Protein inventory of human naive pluripotent stem cells (rows 1–357 of 4292)

Human naive pluripotent stem cells are cultured to resemble the pre-implantation epiblast, an earlier developmental state than conventional primed embryonic stem cells. They were profiled by shotgun proteomics as part of the Human Proteome Project's search for 'missing proteins', those whose existence has not yet been credibly shown at the protein level. Material prepared by two extraction routes, trypsin dissociation and a lysis buffer, is combined here.

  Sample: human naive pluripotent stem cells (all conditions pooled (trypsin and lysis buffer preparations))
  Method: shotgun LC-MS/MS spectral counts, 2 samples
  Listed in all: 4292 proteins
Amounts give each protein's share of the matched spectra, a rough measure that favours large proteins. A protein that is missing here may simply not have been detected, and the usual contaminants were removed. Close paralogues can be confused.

gene	protein	abundance (%)
ACTG1	Actin, cytoplasmic 2	0.8
FLNB	Filamin-B	0.55
PLEC	Plectin	0.52
MYH9	Myosin-9	0.47
HSP90AA1	Heat shock protein HSP 90-alpha	0.43
HSPD1	60 kDa heat shock protein, mitochondrial	0.41
DYNC1H1	Cytoplasmic dynein 1 heavy chain 1	0.4
HSPA8	Heat shock cognate 71 kDa protein	0.39
FLNA	Filamin-A	0.38
PRKDC	DNA-dependent protein kinase catalytic subunit	0.35
HSP90AB1	Heat shock protein HSP 90-beta	0.35
SPTAN1	Spectrin alpha chain, non-erythrocytic 1	0.31
SPTBN1	Spectrin beta chain, non-erythrocytic 1	0.3
HSPA9	Stress-70 protein, mitochondrial	0.3
AKAP12	A-kinase anchor protein 12	0.28
FASN	Fatty acid synthase	0.28
LRPPRC	Leucine-rich PPR motif-containing protein, mitochondrial	0.27
HSP90B1	Endoplasmin	0.27
HNRNPM	Heterogeneous nuclear ribonucleoprotein M	0.27
TRIM28	Transcription intermediary factor 1-beta	0.26
EPPK1	Epiplakin	0.26
PYGB	Glycogen phosphorylase, brain form	0.25
HYOU1	Hypoxia up-regulated protein 1	0.25
ACTN4	Alpha-actinin-4	0.25
HUWE1	E3 ubiquitin-protein ligase HUWE1	0.23
VCP	Transitional endoplasmic reticulum ATPase	0.23
ATP5F1B	ATP synthase F(1) complex subunit beta, mitochondrial	0.22
ENO1	Alpha-enolase	0.22
EEF2	Elongation factor 2	0.22
HSPA5	Endoplasmic reticulum chaperone BiP	0.21
AGL	Glycogen debranching enzyme	0.21
GAPDH	Glyceraldehyde-3-phosphate dehydrogenase	0.21
DHX9	ATP-dependent RNA helicase A	0.2
PARP1	Poly [ADP-ribose] polymerase 1	0.2
VCL	Vinculin	0.19
NASP	Nuclear autoantigenic sperm protein	0.19
YWHAE	14-3-3 protein epsilon	0.19
RANBP2	E3 SUMO-protein ligase RanBP2	0.19
ALDOA	Fructose-bisphosphate aldolase A	0.18
CLTC	Clathrin heavy chain 1	0.18
LCP1	Plastin-2	0.18
PKM	Pyruvate kinase PKM	0.18
TUBA4A	Tubulin alpha-4A chain	0.18
PRDX1	Peroxiredoxin-1	0.18
MYH10	Myosin-10	0.17
EEF1A1	Elongation factor 1-alpha 1	0.17
PGK1	Phosphoglycerate kinase 1	0.17
NPM1	Nucleophosmin	0.17
TPR	Nucleoprotein TPR	0.17
ILF3	Interleukin enhancer-binding factor 3	0.17
KHSRP	Far upstream element-binding protein 2	0.17
IPO5	Importin-5	0.17
HNRNPA2B1	Heterogeneous nuclear ribonucleoproteins A2/B1	0.16
HSPH1	Heat shock protein 105 kDa	0.16
UBA1	Ubiquitin-like modifier-activating enzyme 1	0.16
AHNAK	Neuroblast differentiation-associated protein AHNAK	0.16
HNRNPK	Heterogeneous nuclear ribonucleoprotein K	0.16
STIP1	Stress-induced-phosphoprotein 1	0.16
SNRNP200	U5 small nuclear ribonucleoprotein 200 kDa helicase	0.16
ANXA2	Annexin A2	0.15
HNRNPL	Heterogeneous nuclear ribonucleoprotein L	0.15
P4HB	Protein disulfide-isomerase	0.15
CALR	Calreticulin	0.15
TPI1	Triosephosphate isomerase	0.15
NLRP7	NACHT, LRR and PYD domains-containing protein 7	0.15
NONO	Non-POU domain-containing octamer-binding protein	0.15
CCT2	T-complex protein 1 subunit beta	0.15
ACO2	Aconitate hydratase, mitochondrial	0.15
RIF1	Telomere-associated protein RIF1	0.15
LMNB1	Lamin-B1	0.15
EIF4A1	Eukaryotic initiation factor 4A-I	0.14
ECPAS	Proteasome adapter and scaffold protein ECM29	0.14
DSP	Desmoplakin	0.14
AARS1	Alanine--tRNA ligase, cytoplasmic	0.14
PRPF8	Pre-mRNA-processing-splicing factor 8	0.14
PDIA4	Protein disulfide-isomerase A4	0.14
GCN1	Stalled ribosome sensor GCN1	0.14
SAMHD1	Deoxynucleoside triphosphate triphosphohydrolase SAMHD1	0.13
ALPG	Alkaline phosphatase, germ cell type	0.13
ATP1A1	Sodium/potassium-transporting ATPase subunit alpha-1	0.13
TUBB4B	Tubulin beta-4B chain	0.13
EPRS1	Bifunctional glutamate/proline--tRNA ligase	0.13
CCT5	T-complex protein 1 subunit epsilon	0.13
HSPA4	Heat shock 70 kDa protein 4	0.13
CANX	Calnexin	0.13
NARS1	Asparagine--tRNA ligase, cytoplasmic	0.13
LARS1	Leucine--tRNA ligase, cytoplasmic	0.13
GSTP1	Glutathione S-transferase P	0.13
PPIA	Peptidyl-prolyl cis-trans isomerase A	0.13
WDHD1	WD repeat and HMG-box DNA-binding protein 1	0.13
XRCC6	X-ray repair cross-complementing protein 6	0.13
PDIA3	Protein disulfide-isomerase A3	0.13
IDH1	Isocitrate dehydrogenase [NADP] cytoplasmic	0.12
TLN1	Talin-1	0.12
SFPQ	Splicing factor, proline- and glutamine-rich	0.12
PGAM1	Phosphoglycerate mutase 1	0.12
SF3B1	Splicing factor 3B subunit 1	0.12
VIM	Vimentin	0.12
ATP5F1A	ATP synthase F(1) complex subunit alpha, mitochondrial	0.12
TUBB4A	Tubulin beta-4A chain	0.12
RRBP1	Ribosome-binding protein 1	0.12
HNRNPA1	Heterogeneous nuclear ribonucleoprotein A1	0.12
XRCC5	X-ray repair cross-complementing protein 5	0.12
KPNB1	Importin subunit beta-1	0.12
IMMT	MICOS complex subunit MIC60	0.12
MATR3	Matrin-3	0.12
GFPT1	Glutamine--fructose-6-phosphate aminotransferase [isomerizing] 1	0.12
IQGAP1	Ras GTPase-activating-like protein IQGAP1	0.12
MTHFD1	C-1-tetrahydrofolate synthase, cytoplasmic	0.12
CCT3	T-complex protein 1 subunit gamma	0.12
ATIC	Bifunctional purine biosynthesis protein ATIC	0.11
PGD	6-phosphogluconate dehydrogenase, decarboxylating	0.11
MCM4	DNA replication licensing factor MCM4	0.11
EEF1G	Elongation factor 1-gamma	0.11
LMNA	Prelamin-A/C	0.11
ACTN1	Alpha-actinin-1	0.11
WARS1	Tryptophan--tRNA ligase, cytoplasmic	0.11
EIF3A	Eukaryotic translation initiation factor 3 subunit A	0.11
SF3B2	Splicing factor 3B subunit 2	0.11
FKBP4	Peptidyl-prolyl cis-trans isomerase FKBP4	0.11
MDN1	Midasin	0.11
TUFM	Elongation factor Tu, mitochondrial	0.11
PDCD11	Protein RRP5 homolog	0.11
TUBB8	Tubulin beta-8 chain	0.11
CSE1L	Exportin-2	0.11
CCT8	T-complex protein 1 subunit theta	0.11
DDX21	Nucleolar RNA helicase 2	0.11
NUMA1	Nuclear mitotic apparatus protein 1	0.11
XPO1	Exportin-1	0.11
TKT	Transketolase	0.11
NCL	Nucleolin	0.11
SERPINH1	Serpin H1	0.11
MDH2	Malate dehydrogenase, mitochondrial	0.11
SLC3A2	Amino acid transporter heavy chain SLC3A2	0.11
TCP1	T-complex protein 1 subunit alpha	0.11
DDX17	Probable ATP-dependent RNA helicase DDX17	0.11
HNRNPF	Heterogeneous nuclear ribonucleoprotein F	0.11
HNRNPR	Heterogeneous nuclear ribonucleoprotein R	0.1
MSH6	DNA mismatch repair protein Msh6	0.1
DDX3X	ATP-dependent RNA helicase DDX3X	0.1
MCM3	DNA replication licensing factor MCM3	0.1
KRT8	Keratin, type II cytoskeletal 8	0.1
UGP2	UTP--glucose-1-phosphate uridylyltransferase	0.1
ATAD3B	ATPase family AAA domain-containing protein 3B	0.1
PCNA	Proliferating cell nuclear antigen	0.1
CCT4	T-complex protein 1 subunit delta	0.1
YWHAZ	14-3-3 protein zeta/delta	0.1
MKI67	Proliferation marker protein Ki-67	0.1
PCBP1	Poly(rC)-binding protein 1	0.1
GARS1	Glycine--tRNA ligase	0.1
PABPC1	Polyadenylate-binding protein 1	0.099
SYNCRIP	Heterogeneous nuclear ribonucleoprotein Q	0.098
PSMD2	26S proteasome non-ATPase regulatory subunit 2	0.098
RPL5	Large ribosomal subunit protein uL18	0.098
CTTN	Src substrate cortactin	0.098
NPEPPS	Puromycin-sensitive aminopeptidase	0.097
SND1	Staphylococcal nuclease domain-containing protein 1	0.097
FLNC	Filamin-C	0.097
PSMD1	26S proteasome non-ATPase regulatory subunit 1	0.096
HDLBP	Vigilin	0.096
PA2G4	Proliferation-associated protein 2G4	0.095
GANAB	Neutral alpha-glucosidase AB	0.095
LAMC1	Laminin subunit gamma-1	0.095
SERPINB9	Serpin B9	0.094
MAP4	Microtubule-associated protein 4	0.094
G3BP1	Ras GTPase-activating protein-binding protein 1	0.094
CHD4	Chromodomain-helicase-DNA-binding protein 4	0.093
MCM6	DNA replication licensing factor MCM6	0.093
EFTUD2	116 kDa U5 small nuclear ribonucleoprotein component	0.093
GART	Trifunctional purine biosynthetic protein adenosine-3	0.093
HNRNPU	Heterogeneous nuclear ribonucleoprotein U	0.092
CKAP5	Cytoskeleton-associated protein 5	0.092
GOLGB1	Golgin subfamily B member 1	0.092
HNRNPC	Heterogeneous nuclear ribonucleoproteins C1/C2	0.092
EIF4G1	Eukaryotic translation initiation factor 4 gamma 1	0.091
MCM2	DNA replication licensing factor MCM2	0.09
CKB	Creatine kinase B-type	0.09
LDHB	L-lactate dehydrogenase B chain	0.089
EIF3B	Eukaryotic translation initiation factor 3 subunit B	0.089
RPS3A	Small ribosomal subunit protein eS1	0.088
EIF3C	Eukaryotic translation initiation factor 3 subunit C	0.088
CCT7	T-complex protein 1 subunit eta	0.088
MCM7	DNA replication licensing factor MCM7	0.088
TCEA1	Transcription elongation factor A protein 1	0.088
PPP2R1A	Serine/threonine-protein phosphatase 2A 65 kDa regulatory subunit A alpha isoform	0.088
CNDP2	Cytosolic non-specific dipeptidase	0.087
SERBP1	SERPINE1 mRNA-binding protein 1	0.087
COPA	Coatomer subunit alpha	0.086
EEA1	Early endosome antigen 1	0.086
CTNNA1	Catenin alpha-1	0.086
PFN1	Profilin-1	0.086
GLDC	Glycine dehydrogenase (decarboxylating), mitochondrial	0.086
RCC2	Protein RCC2	0.086
PHGDH	D-3-phosphoglycerate dehydrogenase	0.085
EZR	Ezrin	0.085
ACLY	ATP-citrate synthase	0.084
EEF1D	Elongation factor 1-delta	0.084
SF3B3	Splicing factor 3B subunit 3	0.084
YARS1	Tyrosine--tRNA ligase, cytoplasmic	0.084
IARS1	Isoleucine--tRNA ligase, cytoplasmic	0.084
DHX15	ATP-dependent RNA helicase DHX15	0.084
TARS1	Threonine--tRNA ligase 1, cytoplasmic	0.084
SF3A1	Splicing factor 3A subunit 1	0.083
UPF1	Regulator of nonsense transcripts 1	0.083
HNRNPH2	Heterogeneous nuclear ribonucleoprotein H2	0.083
SMC1A	Structural maintenance of chromosomes protein 1A	0.083
PTBP1	Polypyrimidine tract-binding protein 1	0.083
TUBB6	Tubulin beta-6 chain	0.083
TMPO	Lamina-associated polypeptide 2, isoform alpha	0.083
TUBB2A	Tubulin beta-2A chain	0.082
SRRM2	Serine/arginine repetitive matrix protein 2	0.082
VAT1	Synaptic vesicle membrane protein VAT-1 homolog	0.082
MAP1B	Microtubule-associated protein 1B	0.082
IMPDH2	Inosine-5'-monophosphate dehydrogenase 2	0.082
WDR1	WD repeat-containing protein 1	0.082
RPS27A	Ubiquitin-ribosomal protein eS31 fusion protein	0.081
CAD	Multifunctional protein CAD	0.081
HNRNPH1	Heterogeneous nuclear ribonucleoprotein H	0.08
VARS1	Valine--tRNA ligase	0.08
DDX39A	ATP-dependent RNA helicase DDX39A	0.08
AHCY	Adenosylhomocysteinase	0.079
STRAP	Serine-threonine kinase receptor-associated protein	0.079
PCBP2	Poly(rC)-binding protein 2	0.079
PDS5A	Sister chromatid cohesion protein PDS5 homolog A	0.079
LMNB2	Lamin-B2	0.079
RPN1	Dolichyl-diphosphooligosaccharide--protein glycosyltransferase subunit 1	0.079
LAP3	Cytosol aminopeptidase	0.078
EEF1A2	Elongation factor 1-alpha 2	0.078
CAND1	Cullin-associated NEDD8-dissociated protein 1	0.078
UQCRC1	Cytochrome b-c1 complex subunit 1, mitochondrial	0.078
RUVBL1	RuvB-like 1	0.077
TOMM70	Mitochondrial import receptor subunit TOM70	0.077
PSMC6	26S proteasome regulatory subunit 10B	0.077
LONP1	Lon protease homolog, mitochondrial	0.077
RPS4X	Small ribosomal subunit protein eS4, X isoform	0.076
HNRNPA3	Heterogeneous nuclear ribonucleoprotein A3	0.076
EIF5B	Eukaryotic translation initiation factor 5B	0.076
PSMD11	26S proteasome non-ATPase regulatory subunit 11	0.075
CAP1	Adenylyl cyclase-associated protein 1	0.075
RPL4	Large ribosomal subunit protein uL4	0.075
MSN	Moesin	0.075
PLS3	Plastin-3	0.074
AASS	Alpha-aminoadipic semialdehyde synthase, mitochondrial	0.074
PRKCSH	Glucosidase 2 subunit beta	0.074
ASNS	Asparagine synthetase [glutamine-hydrolyzing]	0.074
USP28	Ubiquitin carboxyl-terminal hydrolase 28	0.074
BAZ1B	Tyrosine-protein kinase BAZ1B	0.074
TCOF1	Treacle protein	0.073
SMARCA5	SWI/SNF-related matrix-associated actin-dependent regulator of chromatin subfamily A member 5	0.073
TALDO1	Transaldolase	0.073
ACTA1	Actin, alpha skeletal muscle	0.073
PSMC1	26S proteasome regulatory subunit 4	0.073
GTF2I	General transcription factor II-I	0.073
RPL3	Large ribosomal subunit protein uL3	0.073
CARS1	Cysteine--tRNA ligase, cytoplasmic	0.073
ANXA6	Annexin A6	0.073
TOP2A	DNA topoisomerase 2-alpha	0.073
EIF2S2	Eukaryotic translation initiation factor 2 subunit 2	0.072
RPL17	Large ribosomal subunit protein uL22	0.072
BOD1L1	Biorientation of chromosomes in cell division protein 1-like 1	0.072
ACIN1	Apoptotic chromatin condensation inducer in the nucleus	0.072
PSMC3	26S proteasome regulatory subunit 6A	0.072
MCM5	DNA replication licensing factor MCM5	0.071
DDX5	Probable ATP-dependent RNA helicase DDX5	0.071
SHMT2	Serine hydroxymethyltransferase, mitochondrial	0.071
DNMT3L	DNA (cytosine-5)-methyltransferase 3-like	0.071
APEX1	DNA repair nuclease/redox regulator APEX1	0.071
RPLP2	Large ribosomal subunit protein P2	0.071
RARS1	Arginine--tRNA ligase, cytoplasmic	0.071
LDHA	L-lactate dehydrogenase A chain	0.071
HSPA1A	Heat shock 70 kDa protein 1A	0.071
ALDH2	Aldehyde dehydrogenase, mitochondrial	0.071
PSMC2	26S proteasome regulatory subunit 7	0.071
UBQLN1	Ubiquilin-1	0.07
COPB1	Coatomer subunit beta	0.07
AFG3L2	Mitochondrial inner membrane m-AAA protease component AFG3L2	0.07
NUP205	Nuclear pore complex protein Nup205	0.07
RRP12	RRP12-like protein	0.07
ATP6V1A	V-type proton ATPase catalytic subunit A	0.07
PHB1	Prohibitin 1	0.069
RACK1	Small ribosomal subunit protein RACK1	0.069
DCTN1	Dynactin subunit 1	0.069
CTSD	Cathepsin D	0.069
RPS3	Small ribosomal subunit protein uS3	0.069
PLIN3	Perilipin-3	0.069
SMARCC1	SWI/SNF complex subunit SMARCC1	0.069
ENO2	Gamma-enolase	0.068
GDI2	Rab GDP dissociation inhibitor beta	0.068
PDCD6IP	Programmed cell death 6-interacting protein	0.068
SSB	Lupus La protein	0.068
ST13	Hsc70-interacting protein	0.068
HNRNPD	Heterogeneous nuclear ribonucleoprotein D0	0.067
DNAJA2	DnaJ homolog subfamily A member 2	0.067
NUP93	Nuclear pore complex protein Nup93	0.066
NAP1L1	Nucleosome assembly protein 1-like 1	0.066
UGGT1	UDP-glucose:glycoprotein glucosyltransferase 1	0.066
EIF4A3	Eukaryotic initiation factor 4A-III	0.066
DDX18	ATP-dependent RNA helicase DDX18	0.066
KPNA2	Importin subunit alpha-1	0.066
KTN1	Kinectin	0.065
LRRC47	Leucine-rich repeat-containing protein 47	0.065
FUBP3	Far upstream element-binding protein 3	0.065
NSUN2	RNA cytosine C(5)-methyltransferase NSUN2	0.065
NOP58	Nucleolar protein 58	0.065
CCAR2	Cell cycle and apoptosis regulator protein 2	0.065
VDAC2	Non-selective voltage-gated ion channel VDAC2	0.065
BASP1	Brain acid soluble protein 1	0.065
PPA1	Inorganic pyrophosphatase	0.065
NUDC	Nuclear migration protein nudC	0.064
KIF5B	Kinesin-1 heavy chain	0.064
AP1B1	AP-1 complex subunit beta-1	0.064
CCT6A	T-complex protein 1 subunit zeta	0.064
CSDE1	Cold shock domain-containing protein E1	0.064
RPSA	Small ribosomal subunit protein uS2	0.064
RBM25	RNA-binding protein 25	0.064
STOML2	Stomatin-like protein 2, mitochondrial	0.063
PEBP1	Phosphatidylethanolamine-binding protein 1	0.063
RTCB	RNA-splicing ligase RtcB homolog	0.063
UBR4	E3 ubiquitin-protein ligase UBR4	0.063
FABP5	Fatty acid-binding protein 5	0.063
EIF2S1	Eukaryotic translation initiation factor 2 subunit 1	0.063
EIF3I	Eukaryotic translation initiation factor 3 subunit I	0.063
CAPZA1	F-actin-capping protein subunit alpha-1	0.063
PFAS	Phosphoribosylformylglycinamidine synthase	0.062
CLIC1	Chloride intracellular channel protein 1	0.062
USP7	Ubiquitin carboxyl-terminal hydrolase 7	0.062
SRRT	Serrate RNA effector molecule homolog	0.062
RPL12	Large ribosomal subunit protein uL11	0.062
ALDH7A1	Alpha-aminoadipic semialdehyde dehydrogenase	0.062
SERPINB6	Serpin B6	0.062
OGDH	2-oxoglutarate dehydrogenase complex component E1	0.062
CTSC	Dipeptidyl peptidase 1	0.062
RCC1	Regulator of chromosome condensation	0.062
GTF3C4	General transcription factor 3C polypeptide 4	0.061
KARS1	Lysine--tRNA ligase	0.061
EIF3E	Eukaryotic translation initiation factor 3 subunit E	0.061
CEBPZ	CCAAT/enhancer-binding protein zeta	0.061
RCN1	Reticulocalbin-1	0.061
PRRC2C	Protein PRRC2C	0.061
PDHB	Pyruvate dehydrogenase E1 component subunit beta, mitochondrial	0.061
PSMD13	26S proteasome non-ATPase regulatory subunit 13	0.061
TBCD	Tubulin-specific chaperone D	0.06
NUCB1	Nucleobindin-1	0.06
SRSF1	Serine/arginine-rich splicing factor 1	0.06
TNPO1	Transportin-1	0.06
IPO7	Importin-7	0.06
GPI	Glucose-6-phosphate isomerase	0.06
YWHAQ	14-3-3 protein theta	0.06
PDIA6	Protein disulfide-isomerase A6	0.06
UBAP2	Ubiquitin-associated protein 2	0.06
RUVBL2	RuvB-like 2	0.06
MAGED2	Melanoma-associated antigen D2	0.06
PAK2	Serine/threonine-protein kinase PAK 2	0.06
EIF5A	Eukaryotic translation initiation factor 5A-1	0.06
TRAP1	Heat shock protein 75 kDa, mitochondrial	0.06
CCDC47	PAT complex subunit CCDC47	0.06
SON	Protein SON	0.06

Spectral counts favour long proteins, so large cytoskeletal scaffolds such as filamin-B, plectin, myosin-9 and dynein heavy chain rank near the top alongside chaperones and glycolytic enzymes. The high rank of glycogen phosphorylase and the glycogen debranching enzyme also stands out.